# Metabolite levels in freshly isolated wild-type mouse splenic B cells

Resting B cells were purified from the spleens of wild-type mice carrying CD19-Cre and extracted with methanol straight after isolation, without culture or stimulation. The extracts were profiled by reversed-phase and HILIC liquid chromatography–mass spectrometry covering amino acids, nucleotides, carnitines, lipids and other small molecules. These cells are the unstimulated wild-type reference in a study of B cells lacking SCAP, the escort protein that activates SREBP transcription factors for sterol and fatty acid synthesis.

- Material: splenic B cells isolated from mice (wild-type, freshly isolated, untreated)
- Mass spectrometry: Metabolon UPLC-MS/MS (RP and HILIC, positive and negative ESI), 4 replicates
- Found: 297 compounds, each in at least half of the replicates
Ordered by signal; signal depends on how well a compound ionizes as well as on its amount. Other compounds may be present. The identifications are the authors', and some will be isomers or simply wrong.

| Rank | Name | Seen in |
| --- | --- | --- |
| 1 | Ascorbic acid | 4/4 |
| 2 | Ergothioneine | 4/4 |
| 3 | Threonic acid | 4/4 |
| 4 | Phe-Gly | 4/4 |
| 5 | CAR 2:0 | 4/4 |
| 6 | CAR 3:0 | 4/4 |
| 7 | 2'-Deoxyadenosine 3'-monophosphate | 4/4 |
| 8 | CAR 4:0 | 4/4 |
| 9 | Glyceric acid | 4/4 |
| 10 | N,N,N-Trimethyl-5-aminovaleric acid | 4/4 |
| 11 | ADMA or SDMA | 4/4 |
| 12 | Heme | 4/4 |
| 13 | 5-(Galactosylhydroxy)lysine | 4/4 |
| 14 | 2'-Deoxyinosine | 4/4 |
| 15 | 2-O-Methylascorbic acid | 4/4 |
| 16 | Leucylglycine | 4/4 |
| 17 | CAR 4:0;OH | 4/4 |
| 18 | Deoxyguanosine | 4/4 |
| 19 | Phe-Ala | 4/4 |
| 20 | CAR 18:0 | 4/4 |
| 21 | N,N,N-Trimethyl-alanylproline betaine | 4/4 |
| 22 | Phosphoethanolamine | 4/4 |
| 23 | Lyxonic acid | 4/4 |
| 24 | dCMP | 4/4 |
| 25 | N-Acetylmethionine sulfoxide | 4/4 |
| 26 | 2'-Deoxyadenosine | 4/4 |
| 27 | 1-Ribosylimidazoleacetic acid (tentative) | 4/4 |
| 28 | N6-Methyllysine | 4/4 |
| 29 | Xanthine | 4/4 |
| 30 | N-Monomethylarginine | 4/4 |
| 31 | Thymidine | 4/4 |
| 32 | Taurine | 4/4 |
| 33 | Cholesterol sulfate | 4/4 |
| 34 | Valylglycine | 4/4 |
| 35 | PC 18:2/18:2 | 4/4 |
| 36 | PC 18:2/20:4 (tentative) | 4/4 |
| 37 | 3-Hydroxy-3-methylglutaric acid | 4/4 |
| 38 | Lysine | 4/4 |
| 39 | Dimethylglycine | 4/4 |
| 40 | 1-Methyladenosine | 4/4 |
| 41 | N-Acetylmethionine | 4/4 |
| 42 | N-Acetylaspartic acid | 4/4 |
| 43 | PC 18:0/20:4 | 4/4 |
| 44 | Creatine | 4/4 |
| 45 | N-Acetyltaurine | 4/4 |
| 46 | Phenylalanine | 4/4 |
| 47 | CAR 5:0 | 4/4 |
| 48 | Methionine | 4/4 |
| 49 | Citrulline | 4/4 |
| 50 | N6,N6,N6-Trimethyllysine | 4/4 |
| 51 | Deoxycarnitine | 4/4 |
| 52 | 5,6-Dihydrouridine | 4/4 |
| 53 | 3-Phosphoglyceric acid | 4/4 |
| 54 | Allantoin | 4/4 |
| 55 | Sphingosine | 4/4 |
| 56 | Betaine | 4/4 |
| 57 | Tyrosine | 4/4 |
| 58 | gamma-Glutamylglutamic acid | 4/4 |
| 59 | Carnitine | 4/4 |
| 60 | Hypoxanthine | 4/4 |
| 61 | PC 18:0/18:2 (tentative) | 4/4 |
| 62 | Glutathione disulfide | 4/4 |
| 63 | Pseudouridine | 4/4 |
| 64 | Tryptophan | 4/4 |
| 65 | CAR 16:0 | 4/4 |
| 66 | PC 16:0/20:4 | 4/4 |
| 67 | Guanidoacetic acid | 4/4 |
| 68 | Threonine | 4/4 |
| 69 | Valine | 4/4 |
| 70 | N-Acetylglucosaminylasparagine | 4/4 |
| 71 | PG 18:0/18:1 | 4/4 |
| 72 | Serine | 4/4 |
| 73 | PS 18:0/20:4 | 4/4 |
| 74 | Histidine | 4/4 |
| 75 | Cytosine | 4/4 |
| 76 | CAR 6:0 | 4/4 |
| 77 | Arabonic acid or Xylonic acid | 4/4 |
| 78 | Leucine | 4/4 |
| 79 | PC 16:1/18:2 (tentative) | 4/4 |
| 80 | SM 40:3;O2 (tentative) | 4/4 |
| 81 | Pipecolic acid | 4/4 |
| 82 | Glycylleucine | 4/4 |
| 83 | Glycerophosphoglycerol | 4/4 |
| 84 | LPC 18:0 | 4/4 |
| 85 | Methylphosphate | 4/4 |
| 86 | Guanosine | 4/4 |
| 87 | Arabitol or Xylitol | 4/4 |
| 88 | Aconitic acid | 4/4 |
| 89 | PI 18:0/20:4 | 4/4 |
| 90 | PC 16:0/18:2 | 4/4 |
| 91 | Cysteine-glutathione disulfide | 4/4 |
| 92 | Glycerophosphocholine | 4/4 |
| 93 | 3-Ureidopropionic acid | 4/4 |
| 94 | N-Acetylalanine | 4/4 |
| 95 | PC 14:0/20:4 (tentative) | 4/4 |
| 96 | Phosphate | 4/4 |
| 97 | 2'-Deoxycytidine | 4/4 |
| 98 | GMP | 4/4 |
| 99 | Citric acid | 4/4 |
| 100 | Cer 18:1;O2/18:0 (tentative) | 4/4 |
| 101 | Nicotinic acid | 4/4 |
| 102 | Uridine | 4/4 |
| 103 | HexCer 42:3;O2 (tentative) | 4/4 |
| 104 | SM 42:3;O2 (tentative) | 4/4 |
| 105 | Adenine | 4/4 |
| 106 | Acetylphosphate | 3/4 |
| 107 | ADP-ribose | 3/4 |
| 108 | Aspartic acid | 4/4 |
| 109 | Glucuronic acid | 4/4 |
| 110 | Galactitol | 4/4 |
| 111 | PC 18:0/22:6 | 4/4 |
| 112 | Sphinganine | 4/4 |
| 113 | SM 38:1;O2 (tentative) | 4/4 |
| 114 | Nicotinamide riboside | 4/4 |
| 115 | PC 18:1/18:2 (tentative) | 4/4 |
| 116 | alpha-Tocopherol | 4/4 |
| 117 | 3'-AMP | 4/4 |
| 118 | 4-Hydroxynonenal-glutathione | 4/4 |
| 119 | Choline | 4/4 |
| 120 | Phosphocholine | 4/4 |
| 121 | Trigonelline | 4/4 |
| 122 | PE 18:1/22:6 (tentative) | 4/4 |
| 123 | PE P-18:0/20:4 (tentative) | 4/4 |
| 124 | Orotidine | 4/4 |
| 125 | Methionine sulfone | 4/4 |
| 126 | AMP | 4/4 |
| 127 | UMP | 4/4 |
| 128 | PC 16:0/22:6 | 4/4 |
| 129 | SM 18:1;O2/18:0 | 4/4 |
| 130 | PE 18:0/22:6 (tentative) | 4/4 |
| 131 | Xanthosine | 3/4 |
| 132 | 4-Hydroxyphenylpyruvic acid | 3/4 |
| 133 | PE 18:2/20:4 (tentative) | 4/4 |
| 134 | Adenosine | 4/4 |
| 135 | PS 18:0_18:2 | 4/4 |
| 136 | PE P-16:0/20:4 (tentative) | 4/4 |
| 137 | Carnosine | 4/4 |
| 138 | Pantothenic acid | 4/4 |
| 139 | PE 18:0/20:4 | 4/4 |
| 140 | CoA-glutathione (tentative) | 4/4 |
| 141 | Methionine sulfoxide | 4/4 |
| 142 | PC 16:0/20:3 (tentative) | 4/4 |
| 143 | SM 18:1;O2/22:0 (tentative) | 4/4 |
| 144 | S-Methylcysteine | 3/4 |
| 145 | SM 42:2;O2 (tentative) | 4/4 |
| 146 | Glycine | 4/4 |
| 147 | Glycerophosphoethanolamine | 4/4 |
| 148 | Tyrosylglycine | 4/4 |
| 149 | 1-Methylnicotinamide | 4/4 |
| 150 | Benzoic acid | 4/4 |
| 151 | Nicotinamide | 4/4 |
| 152 | Cytidine | 4/4 |
| 153 | Inosine | 4/4 |
| 154 | Cholesterol | 4/4 |
| 155 | 5-Methylcytidine | 3/4 |
| 156 | Cer 42:3;O2 (tentative) | 4/4 |
| 157 | Arginine | 4/4 |
| 158 | PE P-16:0/18:2 (tentative) | 4/4 |
| 159 | Spermine | 4/4 |
| 160 | PE 18:2/18:2 (tentative) | 4/4 |
| 161 | LPC 18:2 | 4/4 |
| 162 | Glycerophosphoserine (tentative) | 4/4 |
| 163 | HexCer 38:1;O2 (tentative) | 4/4 |
| 164 | PE 16:0/22:6 (tentative) | 4/4 |
| 165 | Hypotaurine | 4/4 |
| 166 | CDP-choline | 3/4 |
| 167 | PE 18:0/18:2 (tentative) | 4/4 |
| 168 | Pterin | 4/4 |
| 169 | 3'-UMP | 3/4 |
| 170 | PC 16:0/16:0 | 4/4 |
| 171 | SM 18:1;O2/24:0 | 4/4 |
| 172 | PC 18:2/18:3 (tentative) | 3/4 |
| 173 | S-Sulfocysteine | 4/4 |
| 174 | Fructosyllysine | 3/4 |
| 175 | N-Glycolylneuraminic acid | 4/4 |
| 176 | N-Acetylthreonine | 4/4 |
| 177 | 2-Oxoglutaric acid | 4/4 |
| 178 | CDP-ethanolamine | 4/4 |
| 179 | Methylmalonic acid | 3/4 |
| 180 | Sedoheptulose 7-phosphate | 4/4 |
| 181 | Hexose diphosphate | 4/4 |
| 182 | Pyridoxamine | 3/4 |
| 183 | Glutamic acid | 4/4 |
| 184 | Proline | 4/4 |
| 185 | PI 16:0/20:4 (tentative) | 4/4 |
| 186 | Cer 18:1;O2/16:0 | 4/4 |
| 187 | N-Acetylglucosamine or N-Acetylgalactosamine | 4/4 |
| 188 | Ribonic acid | 4/4 |
| 189 | Spermidine | 4/4 |
| 190 | CMP | 4/4 |
| 191 | UDP-glucuronic acid | 4/4 |
| 192 | Isoleucine | 4/4 |
| 193 | PC 18:1/22:6 (tentative) | 4/4 |
| 194 | CAR 18:1 | 3/4 |
| 195 | SM 34:1;O2 | 4/4 |
| 196 | myo-Inositol | 4/4 |
| 197 | Mannonic acid (tentative) | 4/4 |
| 198 | FA 20:1 | 4/4 |
| 199 | SM 40:2;O2 (tentative) | 4/4 |
| 200 | PE 16:0/20:4 (tentative) | 4/4 |
| 201 | Thioproline | 4/4 |
| 202 | Erythronic acid (tentative) | 4/4 |
| 203 | PC 16:0/18:0 | 4/4 |
| 204 | Asparagine | 4/4 |
| 205 | IMP | 4/4 |
| 206 | PE P-18:1/18:1 (tentative) | 4/4 |
| 207 | Glycerophosphoinositol (tentative) | 4/4 |
| 208 | PS 18:0_18:1 | 4/4 |
| 209 | PE 16:0/16:0 (tentative) | 4/4 |
| 210 | SM 35:1;O2 | 4/4 |
| 211 | PE 18:1/20:4 (tentative) | 4/4 |
| 212 | S-Methylglutathione | 4/4 |
| 213 | beta-Alanine | 4/4 |
| 214 | Cer 18:0;O2/16:0 | 4/4 |
| 215 | N-Acetylserine | 4/4 |
| 216 | Quinolinic acid | 4/4 |
| 217 | HexCer 18:1;O2/18:0 | 4/4 |
| 218 | PE 16:0/18:2 | 4/4 |
| 219 | Sulfate (tentative) | 4/4 |
| 220 | 4-Acetamidobutanoic acid | 4/4 |
| 221 | Pyridoxamine 5'-phosphate | 4/4 |
| 222 | Cysteine | 4/4 |
| 223 | Gulonic acid (tentative) | 4/4 |
| 224 | N-Acetylarginine | 4/4 |
| 225 | SM 36:0;O2 (tentative) | 4/4 |
| 226 | PS 16:0_18:1 | 4/4 |
| 227 | UDP-glucose | 3/4 |
| 228 | dAMP | 3/4 |
| 229 | SM 33:1;O2 (tentative) | 4/4 |
| 230 | Dephospho-CoA | 3/4 |
| 231 | SM 41:2;O2 (tentative) | 4/4 |
| 232 | SM 18:0;O2/16:0 (tentative) | 4/4 |
| 233 | Glutathione | 4/4 |
| 234 | 5'-Methylthioadenosine | 4/4 |
| 235 | PC 16:0/18:1 | 4/4 |
| 236 | LPE P-18:0 (tentative) | 4/4 |
| 237 | Glycerol 3-phosphate | 4/4 |
| 238 | UDP | 2/4 |
| 239 | N-Acetylneuraminic acid | 4/4 |
| 240 | PE P-16:0/18:1 (tentative) | 4/4 |
| 241 | PE 18:1/18:2 (tentative) | 4/4 |
| 242 | Putrescine | 4/4 |
| 243 | PC 18:0/18:1 | 4/4 |
| 244 | S-Adenosylmethionine | 4/4 |
| 245 | LPC 16:0 | 4/4 |
| 246 | PC 14:0/16:0 | 4/4 |
| 247 | PI 18:1/20:4 (tentative) | 4/4 |
| 248 | Creatinine | 4/4 |
| 249 | GDP | 3/4 |
| 250 | Guanine | 4/4 |
| 251 | N-Acetylglutamic acid | 4/4 |
| 252 | Ornithine | 4/4 |
| 253 | S-Adenosylhomocysteine | 3/4 |
| 254 | PC 16:0/16:1 (tentative) | 4/4 |
| 255 | Alanine | 4/4 |
| 256 | Malic acid | 4/4 |
| 257 | LPC 18:1 | 4/4 |
| 258 | FAD | 2/4 |
| 259 | N-Acetylglutamine | 4/4 |
| 260 | LPE P-16:0 (tentative) | 4/4 |
| 261 | HexCer 18:1;O2/16:0 | 4/4 |
| 262 | LPE 18:0 | 4/4 |
| 263 | Dihydroxyacetone phosphate | 4/4 |
| 264 | PE 18:0/18:1 | 4/4 |
| 265 | Fumaric acid | 4/4 |
| 266 | PE 16:0_18:0 (tentative) | 4/4 |
| 267 | SM 34:2;O2 (tentative) | 4/4 |
| 268 | UDP-N-acetylglucosamine or UDP-N-acetylgalactosamine | 4/4 |
| 269 | 4-Acetamidobenzoic acid | 4/4 |
| 270 | 3-(4-Hydroxyphenyl)lactic acid | 4/4 |
| 271 | Thiamine | 2/4 |
| 272 | Glutamine | 4/4 |
| 273 | PE 16:0/18:1 | 4/4 |
| 274 | N-Acetylasparagine | 4/4 |
| 275 | PG 16:0_18:1 | 4/4 |
| 276 | Cer 40:2;O2 (tentative) | 2/4 |
| 277 | 2-Hydroxyglutaric acid | 2/4 |
| 278 | Homostachydrine (tentative) | 2/4 |
| 279 | DG 18:0/20:4 (tentative) | 2/4 |
| 280 | Pyroglutamic acid | 4/4 |
| 281 | Adenylosuccinic acid | 2/4 |
| 282 | LPE 16:0 | 4/4 |
| 283 | PC P-16:0/16:0 (tentative) | 3/4 |
| 284 | Cer 18:2;O2/16:0 (tentative) | 3/4 |
| 285 | S-Lactoylglutathione | 4/4 |
| 286 | LPI 18:0 | 2/4 |
| 287 | Glucose | 4/4 |
| 288 | N1-Acetylspermidine or N8-Acetylspermidine | 3/4 |
| 289 | Lactic acid | 4/4 |
| 290 | Mannitol or Sorbitol | 4/4 |
| 291 | Homocysteine | 2/4 |
| 292 | PE P-18:0/18:1 | 4/4 |
| 293 | trans-4-Hydroxyproline | 4/4 |
| 294 | gamma-Glutamylcysteine | 2/4 |
| 295 | SM 32:1;O2 (tentative) | 2/4 |
| 296 | Pyruvic acid | 2/4 |
| 297 | Orotic acid | 4/4 |

Ascorbate, its breakdown product threonate and the antioxidant ergothioneine lead the list, along with short-chain acylcarnitines (C2, C3, C4) and several dipeptides. Signal strength differs between chemical classes, so comparing one metabolite with another is only approximate. Purified splenic cells can carry over traces of platelets and red cells, which may contribute to some rows such as heme.